## Oryza sativa BGLU22 (Beta-glucosidase 22) [Q60DX8]

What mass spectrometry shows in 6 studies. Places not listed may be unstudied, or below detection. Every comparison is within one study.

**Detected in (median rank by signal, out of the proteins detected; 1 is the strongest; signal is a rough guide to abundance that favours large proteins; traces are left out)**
* leaf (Oryza sativa with Magnaporthe oryzae) [no. 540 of 2300 (1 study)]
* leaf [no. 1700 of 6200 (5 studies, 580 to 4100)]
* seedling [no. 1600 of 4200 (1 study)]
* seed [no. 3400 of 6000 (1 study)]